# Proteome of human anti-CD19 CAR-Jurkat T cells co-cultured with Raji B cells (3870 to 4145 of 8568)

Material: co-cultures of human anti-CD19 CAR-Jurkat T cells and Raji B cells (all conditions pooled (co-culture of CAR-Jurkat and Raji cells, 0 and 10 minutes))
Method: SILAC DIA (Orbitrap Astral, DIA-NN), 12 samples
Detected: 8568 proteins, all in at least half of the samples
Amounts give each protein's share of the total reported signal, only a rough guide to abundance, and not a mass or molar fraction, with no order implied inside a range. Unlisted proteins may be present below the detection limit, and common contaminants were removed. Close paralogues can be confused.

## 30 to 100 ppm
ACAD8 (Isobutyryl-CoA dehydrogenase, mitochondrial); ACSL6 (Long-chain-fatty-acid--CoA ligase 6); ADAM17 (Disintegrin and metalloproteinase domain-containing protein 17); ADO (2-aminoethanethiol dioxygenase); ADPRS (ADP-ribosylhydrolase ARH3); AFF4 (AF4/FMR2 family member 4); AFTPH (Aftiphilin); AKAP8 (A-kinase anchor protein 8); ALAS1 (5-aminolevulinate synthase, non-specific, mitochondrial).
ALKBH5 (RNA demethylase ALKBH5); AP1G2 (AP-1 complex subunit gamma-like 2); AP1S1 (AP-1 complex subunit sigma-1A); AP3S1 (AP-3 complex subunit sigma-1); ARFIP1 (Arfaptin-1); ASAP1 (Arf-GAP with SH3 domain, ANK repeat and PH domain-containing protein 1); ASB3 (Ankyrin repeat and SOCS box protein 3); ASDURF (ASNSD1 upstream open reading frame protein); ASL (Argininosuccinate lyase).
ATG5 (Autophagy protein 5); ATP6V0A1 (V-type proton ATPase 116 kDa subunit a 1); AUP1 (Lipid droplet-regulating VLDL assembly factor AUP1); BABAM1 (BRISC and BRCA1-A complex member 1); BBX (HMG box transcription factor BBX); BCS1L (Mitochondrial chaperone BCS1); BRAT1 (Integrator complex assembly factor BRAT1); BUD23 (18S rRNA (guanine-N(7))-methyltransferase); CAPN7 (Calpain-7).
CBLL1 (E3 ubiquitin-protein ligase Hakai); CCDC61 (Centrosomal protein CCDC61); CCDC69 (Coiled-coil domain-containing protein 69); CCS (Copper chaperone for superoxide dismutase); CDC16 (Cell division cycle protein 16 homolog); CDC23 (Cell division cycle protein 23 homolog); CDK5RAP1 (Mitochondrial tRNA methylthiotransferase CDK5RAP1); CEP63 (Centrosomal protein of 63 kDa); CEP97 (Centrosomal protein of 97 kDa).
CIAO2A (Cytosolic iron-sulfur assembly component 2A); CKAP2L (Cytoskeleton-associated protein 2-like); CLEC2B (C-type lectin domain family 2 member B); CLN6 (Ceroid-lipofuscinosis neuronal protein 6); CLYBL (Citramalyl-CoA lyase, mitochondrial); CNOT2 (CCR4-NOT transcription complex subunit 2); COG3 (Conserved oligomeric Golgi complex subunit 3); COMMD7 (COMM domain-containing protein 7); COX7A2L (Cytochrome c oxidase subunit 7A2-like, mitochondrial).
CRACD (Capping protein-inhibiting regulator of actin dynamics); CRK (Adapter molecule crk); CROCC (Rootletin); CRYZL1 (Quinone oxidoreductase-like protein 1); CYB5R1 (NADH-cytochrome b5 reductase 1); CYP2U1 (Cytochrome P450 2U1); DCAF12 (DDB1- and CUL4-associated factor 12); DCTN4 (Dynactin subunit 4); DCTN6 (Dynactin subunit 6).
DDX10 (Probable ATP-dependent RNA helicase DDX10); DHODH (Dihydroorotate dehydrogenase (quinone), mitochondrial); DHRS1 (Dehydrogenase/reductase SDR family member 1); DHX37 (Probable ATP-dependent RNA helicase DHX37); DLG1 (Disks large homolog 1); EBI3 (Interleukin-27 subunit beta); EIF2AK2 (Interferon-induced, double-stranded RNA-activated protein kinase); ELF1 (ETS-related transcription factor Elf-1); EMC2 (ER membrane protein complex subunit 2).
EMC6 (ER membrane protein complex subunit 6); EPDR1 (Mammalian ependymin-related protein 1); EPM2AIP1 (EPM2A-interacting protein 1); EPN1 (Epsin-1); ERAL1 (GTPase Era, mitochondrial); ERI1 (3'-5' exoribonuclease 1); ERICH1 (Glutamate-rich protein 1); ETFDH (Electron transfer flavoprotein-ubiquinone oxidoreductase, mitochondrial); ETV6 (Transcription factor ETV6).
EXOC7 (Exocyst complex component 7); FAHD1 (Oxaloacetate tautomerase FAHD1, mitochondrial); FAT1 (Protocadherin Fat 1); FBXO4 (F-box only protein 4); FBXO42 (F-box only protein 42); FKBPL (FK506-binding protein-like); FNTA (Protein farnesyltransferase/geranylgeranyltransferase type-1 subunit alpha); FUCA1 (Tissue alpha-L-fucosidase); FYTTD1 (UAP56-interacting factor).
GABPA (GA-binding protein alpha chain); GBP1 (Guanylate-binding protein 1); GCAT (2-amino-3-ketobutyrate coenzyme A ligase, mitochondrial); GET4 (Golgi to ER traffic protein 4 homolog); GINS2 (DNA replication complex GINS protein PSF2); GINS4 (DNA replication complex GINS protein SLD5); GLRX5 (Glutaredoxin-related protein 5, mitochondrial); GMEB2 (Glucocorticoid modulatory element-binding protein 2); GNPAT (Dihydroxyacetone phosphate acyltransferase).
GNPDA2 (Glucosamine-6-phosphate deaminase 2); GOSR2 (Golgi SNAP receptor complex member 2); GPATCH4 (G patch domain-containing protein 4); GPN1 (GPN-loop GTPase 1); GPT2 (Alanine aminotransferase 2); GSDMD (Gasdermin-D); HAUS6 (HAUS augmin-like complex subunit 6); HNRNPH2 (Heterogeneous nuclear ribonucleoprotein H2); HTRA2 (Serine protease HTRA2, mitochondrial).
IAH1 (Isoamyl acetate-hydrolyzing esterase 1 homolog); IFT25 (Intraflagellar transport protein 25 homolog); IFT74 (Intraflagellar transport protein 74 homolog); IGSF8 (Immunoglobulin superfamily member 8); INTS1 (Integrator complex subunit 1); INTS15 (Integrator complex subunit 15); ISG20L2 (Interferon-stimulated 20 kDa exonuclease-like 2); ITPR1 (Inositol 1,4,5-trisphosphate-gated calcium channel ITPR1); JTB (Protein JTB).
KATNA1 (Katanin p60 ATPase-containing subunit A1); KIF3A (Kinesin-like protein KIF3A); KNTC1 (Kinetochore-associated protein 1); KRI1 (Protein KRI1 homolog); LAMP3 (Lysosome-associated membrane glycoprotein 3); LANCL2 (LanC-like protein 2); LCMT1 (Leucine carboxyl methyltransferase 1); LGALS1 (Galectin-1); LLPH (Protein LLP homolog).
LPCAT1 (Lysophosphatidylcholine acyltransferase 1); LRRTM3 (Leucine-rich repeat transmembrane neuronal protein 3); MAFG (Transcription factor MafG); MAP2K3 (Dual specificity mitogen-activated protein kinase kinase 3); MBD2 (Methyl-CpG-binding domain protein 2); MCAT (Malonyl-CoA-acyl carrier protein transacylase, mitochondrial); MED23 (Mediator of RNA polymerase II transcription subunit 23); MED4 (Mediator of RNA polymerase II transcription subunit 4); MEF2B (Myocyte-specific enhancer factor 2B).
METAP2 (Methionine aminopeptidase 2); MFN2 (Mitofusin-2); MIDEAS (Mitotic deacetylase-associated SANT domain protein); MIEN1 (Migration and invasion enhancer 1); MOCS3 (Adenylyltransferase and sulfurtransferase MOCS3); MOSPD2 (Motile sperm domain-containing protein 2); MRM1 (rRNA methyltransferase 1, mitochondrial); MRPL2 (Large ribosomal subunit protein uL2m); MRPL32 (Large ribosomal subunit protein bL32m).
MRPL48 (Large ribosomal subunit protein mL48); MRPS14 (Small ribosomal subunit protein uS14m); NACC1 (Nucleus accumbens-associated protein 1); NCBP3 (Nuclear cap-binding protein subunit 3); NDUFA11 (NADH dehydrogenase [ubiquinone] 1 alpha subcomplex subunit 11); NEB (Nebulin); NEO1 (Neogenin); NFRKB (Nuclear factor related to kappa-B-binding protein); NFYC (Nuclear transcription factor Y subunit gamma).
NMD3 (60S ribosomal export protein NMD3); NME4 (Nucleoside diphosphate kinase, mitochondrial); NPC1 (NPC intracellular cholesterol transporter 1); NR2C2AP (Nuclear receptor 2C2-associated protein); OPA3 (Optic atrophy 3 protein); ORC5 (Origin recognition complex subunit 5); PACS1 (Phosphofurin acidic cluster sorting protein 1); PAG1 (Phosphoprotein associated with glycosphingolipid-enriched microdomains 1); PAK1IP1 (p21-activated protein kinase-interacting protein 1).
PATL1 (Protein PAT1 homolog 1); PC (Pyruvate carboxylase, mitochondrial); PDHA2 (Pyruvate dehydrogenase E1 component subunit alpha, testis-specific form, mitochondrial); PEA15 (Astrocytic phosphoprotein PEA-15); PFDN5 (Prefoldin subunit 5); PI16 (Peptidase inhibitor 16); PIGG (GPI ethanolamine phosphate transferase 2, catalytic subunit); PIK3CG (Phosphatidylinositol 4,5-bisphosphate 3-kinase catalytic subunit gamma isoform); PIKFYVE (1-phosphatidylinositol 3-phosphate 5-kinase).
PNKD (Probable thioesterase PNKD); POP4 (Ribonuclease P protein subunit p29); PPFIBP2 (Liprin-beta-2); PPIP5K2 (Inositol hexakisphosphate and diphosphoinositol-pentakisphosphate kinase 2); PPP2R5C (Serine/threonine-protein phosphatase 2A 56 kDa regulatory subunit gamma isoform); PRDM2 (PR domain zinc finger protein 2); PRKD2 (Serine/threonine-protein kinase D2); PRPF39 (Pre-mRNA-processing factor 39); PRPSAP1 (Phosphoribosyl pyrophosphate synthase-associated protein 1).
PRUNE1 (Exopolyphosphatase PRUNE1); PTDSS1 (Phosphatidylserine synthase 1); PTP4A2 (Protein tyrosine phosphatase type IVA 2); PTPRE (Receptor-type tyrosine-protein phosphatase epsilon); PTRHD1 (Putative peptidyl-tRNA hydrolase PTRHD1); PURA (Transcriptional activator protein Pur-alpha); PYCR3 (Pyrroline-5-carboxylate reductase 3); RAB33B (Ras-related protein Rab-33B); RABIF (Guanine nucleotide exchange factor MSS4).
RAD51 (DNA repair protein RAD51 homolog 1); RAP1GAP (Rap1 GTPase-activating protein 1); RBL1 (Retinoblastoma-like protein 1); RBM7 (RNA-binding protein 7); RBPJ (Recombining binding protein suppressor of hairless); RCN1 (Reticulocalbin-1); RDX (Radixin); REEP5 (Receptor expression-enhancing protein 5); RER1 (Protein RER1).
RIPOR1 (Rho family-interacting cell polarization regulator 1); RNF168 (E3 ubiquitin-protein ligase RNF168); RNF214 (RING finger protein 214); RNGTT (mRNA-capping enzyme); RPAP3 (RNA polymerase II-associated protein 3); RPP40 (Ribonuclease P protein subunit p40); RPRD2 (Regulation of nuclear pre-mRNA domain-containing protein 2); RPS6KA3 (Ribosomal protein S6 kinase alpha-3); RSBN1L (Lysine-specific demethylase RSBN1L).
RTEL1 (Regulator of telomere elongation helicase 1); RUFY1 (RUN and FYVE domain-containing protein 1); RUNX3 (Runt-related transcription factor 3); RXRB (Retinoic acid receptor RXR-beta); S100A4 (Protein S100-A4); SACS (Sacsin); SAMD1 (Sterile alpha motif domain-containing protein 1); SCLY (Selenocysteine lyase); SCO2 (Protein SCO2 homolog, mitochondrial).
SCPEP1 (Retinoid-inducible serine carboxypeptidase); SCYL1 (N-terminal kinase-like protein); SF3B5 (Splicing factor 3B subunit 5); SHOC2 (Leucine-rich repeat protein SHOC-2); SIRT1 (NAD-dependent protein deacetylase sirtuin-1); SIT1 (Signaling threshold-regulating transmembrane adapter 1); SKA1 (SKA complex subunit 1); SLC25A20 (Mitochondrial carnitine/acylcarnitine carrier protein); SLC25A24 (Mitochondrial adenyl nucleotide antiporter SLC25A24).
SLC27A4 (Long-chain fatty acid transport protein 4); SLK (STE20-like serine/threonine-protein kinase); SMAP1 (Stromal membrane-associated protein 1); SMC6 (Structural maintenance of chromosomes protein 6); SMIM24 (Small integral membrane protein 24); SMPD4 (Sphingomyelin phosphodiesterase 4); SMYD5 (Protein-lysine N-trimethyltransferase SMYD5); SNRNP27 (U4/U6.U5 small nuclear ribonucleoprotein 27 kDa protein); SNUPN (Snurportin-1).
SNX27 (Sorting nexin-27); SPAG7 (Sperm-associated antigen 7); SPC25 (Kinetochore protein Spc25); SPNS1 (Protein spinster homolog 1); SRA1 (Steroid receptor RNA activator 1); STS (Steryl-sulfatase); TADA1 (Transcriptional adapter 1); TAF9 (Transcription initiation factor TFIID subunit 9); TANC2 (Protein TANC2).
TARBP2 (RISC-loading complex subunit TARBP2); TBC1D22A (TBC1 domain family member 22A); TBC1D9B (TBC1 domain family member 9B); TBK1 (Serine/threonine-protein kinase TBK1); TBP (TATA-box-binding protein); TEC (Tyrosine-protein kinase Tec); TIMM10 (Mitochondrial import inner membrane translocase subunit Tim10); TMEM192 (Transmembrane protein 192); TMEM87A (Transmembrane protein 87A).
TMUB1 (Transmembrane and ubiquitin-like domain-containing protein 1); TNFAIP3 (Tumor necrosis factor alpha-induced protein 3); TNFAIP8 (Tumor necrosis factor alpha-induced protein 8); TNKS1BP1 (182 kDa tankyrase-1-binding protein); TP53I3 (Quinone oxidoreductase PIG3); TPM1 (Tropomyosin alpha-1 chain); TRABD (TraB domain-containing protein); TRANK1 (TPR and ankyrin repeat-containing protein 1); TRIM11 (E3 ubiquitin-protein ligase TRIM11).
TRIM13 (E3 ubiquitin-protein ligase TRIM13); TRIM22 (E3 ubiquitin-protein ligase TRIM22); TRMT13 (tRNA:m(4)X modification enzyme TRM13 homolog); TRRAP (Transformation/transcription domain-associated protein); TSEN2 (tRNA-splicing endonuclease subunit Sen2); TSSC4 (U5 small nuclear ribonucleoprotein TSSC4); TUBGCP3 (Gamma-tubulin complex component 3); TUBGCP5 (Gamma-tubulin complex component 5); UNC119B (Protein unc-119 homolog B).
UPF3B (Regulator of nonsense transcripts 3B); USF1 (Upstream stimulatory factor 1); VPREB3 (Pre-B lymphocyte protein 3); VPS41 (Vacuolar protein sorting-associated protein 41 homolog); VPS51 (Vacuolar protein sorting-associated protein 51 homolog); WASF1 (Actin-binding protein WASF1); WDR75 (WD repeat-containing protein 75); WDR81 (WD repeat-containing protein 81); XPC (DNA repair protein complementing XP-C cells).
XPNPEP3 (Xaa-Pro aminopeptidase 3); YTHDF1 (YTH domain-containing family protein 1); ZFPL1 (Zinc finger protein-like 1); ZFYVE26 (Zinc finger FYVE domain-containing protein 26); ZNF318 (Zinc finger protein 318); ZNG1B (Zinc-regulated GTPase metalloprotein activator 1B).